**Alpha-galactosidase (melA), Bacillus subtilis**

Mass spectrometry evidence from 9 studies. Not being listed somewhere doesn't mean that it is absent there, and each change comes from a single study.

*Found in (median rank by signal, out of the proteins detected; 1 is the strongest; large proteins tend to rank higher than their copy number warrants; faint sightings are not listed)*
cultured cells	rank 380 of 1400 (4 studies, 120 to 1300)
spores	rank 450 of 1500 (2 studies, 380 to 520)
spores and germinating cells	rank 620 of 1500 (1 study)
pellicle biofilm	rank 1100 of 2500 (1 study)

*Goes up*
Bacillus subtilis 168 cells grown in LB | transition phase vs late exponential phase, wild type | quantified only in WT transition (n=4)
pellicle biofilm of Bacillus subtilis NCIB 3610 | 20 h vs 8 h of biofilm growth | 1.8× (n=3)
pellicle biofilm of Bacillus subtilis NCIB 3610 | 32 h vs 8 h of biofilm growth | 2.6× (n=3)

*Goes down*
cytosolic fraction of Bacillus subtilis 168 carrying pRAG3::isaA grown in LB medium | subtilin-induced IsaA production (2 h) vs non-induced | quantified only in non-induced (n=3)
crude membrane fraction of Bacillus subtilis 168 carrying pRAG3::isaA grown in LB medium | subtilin-induced IsaA production (2 h) vs non-induced | quantified only in non-induced (n=3)